**Eicosatetraenoic acid**

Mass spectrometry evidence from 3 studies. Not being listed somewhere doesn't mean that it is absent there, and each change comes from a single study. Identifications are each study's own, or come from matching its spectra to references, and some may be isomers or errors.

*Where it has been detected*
- blood plasma (Homo sapiens): 1 study
- heart (Mus musculus): 1 study
- blood plasma (Rattus norvegicus): 1 study